Title: MAPK8 – Mitogen-activated protein kinase 8, Homo sapiens [P45983] (entries 1 to 159 of 318)

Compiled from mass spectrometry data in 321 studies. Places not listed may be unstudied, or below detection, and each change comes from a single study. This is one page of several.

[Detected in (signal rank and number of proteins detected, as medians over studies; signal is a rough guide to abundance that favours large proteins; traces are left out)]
appendix; rank 140 of 2000 (1 study)
iPSC-derived dopaminergic neurons; rank 990 of 8800 (1 study)
anus; rank 710 of 2600 (1 study)
AGS cells; rank 1300 of 5300 (3 studies, 1300 to 4700)
MAST109 cells; rank 1700 of 8700 (1 study)
ovary; rank 970 of 2300 (1 study)
NCI-H292 cells; rank 1600 of 6000 (1 study)
KCNR cells; rank 2000 of 8700 (1 study)
temporal lobe; rank 1300 of 3800 (1 study)
Mast97 cells; rank 2100 of 8700 (1 study)
endometrium; rank 1500 of 4000 (1 study)
substantia nigra; rank 1700 of 5200 (1 study)
LM2 cells; rank 2100 of 7400 (1 study)
placenta; rank 1200 of 2500 (1 study)
seminal vesicle; rank 1100 of 1800 (1 study)
T-ALL cells; rank 2300 of 7500 (1 study)
NCI-H660 cells; rank 2600 of 9500 (1 study)
UM-UC-3 cells; rank 1900 of 5200 (1 study)
adrenal gland; rank 1700 of 3600 (1 study)
U2OS cells; rank 2300 of 6500 (14 studies, middle half 1800 to 3100)
induced hepatocytes; rank 2200 of 5900 (1 study)
stem cell-derived cerebral organoids; rank 2100 of 5600 (1 study)
induced neurons; rank 2500 of 6700 (4 studies, 1200 to 3900)
RKO cells; rank 2400 of 5900 (5 studies, 2200 to 4800)
parietal cortex; rank 1900 of 3700 (1 study)
OVCAR-8 cells; rank 2600 of 6300 (2 studies, 1500 to 3700)
brain organoids (Homo sapiens with Oropouche virus); rank 2300 of 5200 (1 study)
cerebral organoids; rank 2700 of 6800 (5 studies, 2500 to 3600)
TIG-3 cells; rank 2700 of 6700 (1 study)
Ishikawa cells; rank 2700 of 6800 (1 study)
iPSC-derived neurons; rank 2700 of 6800 (6 studies, 600 to 3300)
frontal cortex; rank 2000 of 3700 (1 study)
T cells; rank 2400 of 5100 (1 study)
mammary epithelial and breast cancer cell lines; rank 2200 of 4300 (1 study)
MDA-MB-231-LM2 cells; rank 2500 of 5600 (1 study)
occipital cortex; rank 2100 of 3800 (1 study)
KM12L4a cells; rank 2500 of 5600 (1 study)
D283 Med cells; rank 3300 of 9600 (1 study)
T2 cells; rank 2300 of 4700 (1 study)
trophectoderm-like cells; rank 3200 of 8600 (1 study)
SKOV3-IP1 cells; rank 2700 of 6300 (1 study)
PANC-1 cells; rank 3100 of 7800 (3 studies, 1900 to 4500)
monocyte-derived mature dendritic cells (Homo sapiens with Human alphaherpesvirus 2); rank 2200 of 3900 (1 study)
NALM-6 cells; rank 3200 of 8100 (1 study)
prefrontal cortex; rank 3300 of 8500 (1 study)
cerebellum; rank 2200 of 3900 (1 study)
MOLT-4 cells; rank 2800 of 6100 (1 study)
neurons; rank 2700 of 5800 (1 study)
OECM-1 cells; rank 2900 of 6700 (1 study)
mature monocyte-derived dendritic cells (Homo sapiens with human herpesvirus 1); rank 2200 of 3800 (1 study)
JJN-3 cells; rank 3400 of 8400 (1 study)
giant cell tumor of bone cells; rank 3100 of 7000 (1 study)
iPSC-derived neuronal cells; rank 3200 of 7600 (1 study)
brain; rank 2300 of 3800 (1 study)
medulloblastoma tumor; rank 3400 of 8300 (1 study)
fibroblasts (Homo sapiens with Murine respirovirus); rank 3200 of 7300 (1 study)
cortical organoids; rank 2800 of 5500 (2 studies, 2300 to 3200)
double-positive cells; rank 2900 of 5800 (1 study)
aortic endothelial cells; rank 3500 of 8600 (1 study)
LNCaP cells; rank 3100 of 6600 (3 studies, 2900 to 4600)
MRC-5 cells; rank 2700 of 4700 (2 studies, 1800 to 3500)
A2780 cells; rank 3400 of 7600 (2 studies, 2100 to 4700)
brain endothelial cells; rank 3600 of 8500 (1 study)
monocyte-derived mature dendritic cells (Homo sapiens with Human alphaherpesvirus 1); rank 2500 of 3900 (1 study)
A549 cells (Homo sapiens with Human adenovirus C serotype 5); rank 3000 of 5600 (1 study)
cardiac organoids; rank 3200 of 6600 (1 study)
U937 cells; rank 3400 of 7300 (1 study)
MEL202 R625G-DEG cells; rank 3600 of 7900 (1 study)
VL-17A cells; rank 3100 of 6100 (1 study)
nasal mucosa; rank 2500 of 4000 (1 study)
intestinal organoid monolayers (Homo sapiens with microbial community); rank 3200 of 6300 (1 study)
EGI-1 cells; rank 3100 of 5800 (1 study)
fibroblasts; rank 3400 of 7000 (2 studies, 3200 to 3600)
NCI-H1568 cells; rank 3400 of 7200 (1 study)
cardiac endothelial cells; rank 3700 of 8400 (1 study)
HUVEC; rank 3700 of 8500 (3 studies, 3200 to 5100)
pluripotent stem cell-derived neurons; rank 2600 of 4100 (1 study)
iPSC-derived midbrain dopaminergic neurons; rank 3400 of 6800 (2 studies, 2400 to 4300)
iPSC-derived cardiac cells; rank 3400 of 6800 (1 study)
iPSC-derived cortical neurons; rank 3000 of 5500 (2 studies, 2000 to 4000)
HaCaT cells; rank 3800 of 8400 (3 studies, 3400 to 5300)
blood outgrowth endothelial cells; rank 3700 of 8300 (1 study)
SEM cells; rank 3700 of 8100 (1 study)
T24 cells; rank 3600 of 7700 (2 studies, 3300 to 4000)
lung; rank 3300 of 6600 (2 studies, 640 to 6100)
iPSC-derived neural cells; rank 3700 of 8300 (1 study)
induced pluripotent stem cells; rank 3600 of 7800 (12 studies, middle half 2900 to 4300)
osteosarcoma cells; rank 3500 of 7100 (1 study)
liver endothelial cells; rank 3800 of 8400 (1 study)
THP-1 macrophages; rank 3100 of 5500 (1 study)
Merkel cell carcinoma xenograft tumor (Homo sapiens with Mus musculus); rank 4300 of 11000 (1 study)
bone marrow mesenchymal stem cells; rank 3500 of 7100 (1 study)
neuroblastoma cells; rank 2600 of 3800 (1 study)
GAMG cells; rank 3500 of 7000 (2 studies, 2800 to 4200)
HaCaT cells (Homo sapiens with Human alphaherpesvirus 1); rank 3400 of 6600 (1 study)
cerebral cortex; rank 3200 of 5600 (1 study)
medulloblastoma; rank 3700 of 7700 (2 studies, 3300 to 4100)
kidney endothelial cells; rank 3900 of 8500 (1 study)
foreskin fibroblasts; rank 4000 of 9000 (1 study)
mesangial cells; rank 3500 of 6800 (1 study)
HEK293T cells; rank 3600 of 7300 (14 studies, middle half 2900 to 4900)
neural stem cells; rank 3900 of 8400 (2 studies, 2800 to 5000)
K562 cells; rank 3600 of 7000 (14 studies, middle half 2400 to 4000)
RC-K8 cells; rank 3800 of 7800 (1 study)
MRC-5 cells (Homo sapiens with Simian adenovirus Y25 with Severe acute respiratory syndrome coronavirus 2); rank 3300 of 5900 (1 study)
lung endothelial cells; rank 3900 of 8500 (1 study)
embryonic stem cells; rank 4100 of 9000 (3 studies, 3700 to 4100)
MDA-MB-231 cells; rank 3400 of 6400 (11 studies, middle half 3000 to 3900)
BJ-5ta cells; rank 3400 of 6400 (1 study)
SH-SY5Y cells; rank 3900 of 8000 (10 studies, middle half 3300 to 4300)
MM.1S cells; rank 3600 of 6800 (3 studies, 2300 to 5100)
HCT116 cells; rank 3700 of 7300 (12 studies, middle half 3700 to 4000)
MDA-MB-468 cells; rank 4000 of 8200 (2 studies, 3100 to 4900)
osteoblasts; rank 3700 of 7100 (1 study)
SK-BR-3 cells; rank 3300 of 5600 (1 study)
OPM-2 cells; rank 4000 of 8100 (1 study)
22Rv1 cells; rank 3600 of 6600 (2 studies)
iPSC-derived midbrain progenitor cells; rank 3600 of 6700 (1 study)
bone marrow plasma cells; rank 3400 of 5900 (1 study)
HMC3 cells; rank 4100 of 8200 (1 study)
HEK293 cells; rank 4000 of 7700 (13 studies, middle half 3600 to 4300)
lentoid bodies; rank 4200 of 8700 (1 study)
DAOY cells; rank 3800 of 7000 (1 study)
BT-474 cells; rank 3500 of 6100 (3 studies, 2900 to 6700)
SK-N-BE(2) cells; rank 3500 of 6000 (1 study)
A549-ACE2 cells (Homo sapiens with Severe acute respiratory syndrome coronavirus 2); rank 3600 of 6300 (1 study)
kidney tubular epithelial cells; rank 4400 of 9200 (1 study)
pluripotent stem cells; rank 3400 of 5600 (1 study)
NCI-H929 cells; rank 4200 of 8500 (1 study)
embryoid bodies; rank 3200 of 4700 (1 study)
jejunal enterocytes; rank 3600 of 6200 (1 study)
cultured cancer cells; rank 4200 of 8300 (1 study)
neural progenitor cells; rank 4000 of 7500 (2 studies, 3800 to 4100)
prostate cancer cells; rank 4500 of 9600 (1 study)
H1299 cells; rank 4000 of 7500 (2 studies, 2700 to 5300)
HFFF2 cells; rank 3800 of 6700 (1 study)
BT-549 cells; rank 4000 of 7200 (2 studies, 3400 to 4600)
granulosa cells; rank 3600 of 5700 (1 study)
PC-3 cells; rank 4300 of 8300 (2 studies, 3700 to 4900)
HPAC cells; rank 3700 of 6100 (1 study)
A375 cells; rank 3700 of 6200 (3 studies, 3500 to 5500)
LS1034 cells; rank 4200 of 7900 (1 study)
LP-1 cells; rank 4300 of 8100 (1 study)
1BR3-hTERT cells; rank 4100 of 7400 (1 study)
MelJuSo cells; rank 3900 of 6700 (1 study)
LNCaP AI cells; rank 3900 of 6700 (1 study)
soleus muscle; rank 3600 of 5800 (1 study)
SUM159PT cells; rank 3700 of 6000 (4 studies, 3100 to 4100)
SNU-C5 cells (Homo sapiens with Escherichia coli); rank 4600 of 9100 (1 study)
LS180 cells; rank 5000 of 11000 (1 study)
K029A cells; rank 3900 of 6600 (1 study)
KM12SM cells; rank 3900 of 6700 (1 study)
Flp-In 293 cells; rank 4200 of 7700 (1 study)
SNU-C5 cells; rank 4300 of 8000 (1 study)
HFFF-TERT fibroblasts (Homo sapiens with Human betaherpesvirus 5); rank 4100 of 7000 (2 studies, 3800 to 4300)
fibroblasts (Homo sapiens with Human betaherpesvirus 5); rank 4000 of 6900 (1 study)
cancer cell lines; rank 4100 of 6900 (2 studies, 3700 to 4500)
HFFF2 cells (Homo sapiens with Human betaherpesvirus 5); rank 4000 of 6800 (1 study)
fibroblasts (Homo sapiens with human cytomegalovirus); rank 4000 of 6600 (1 study)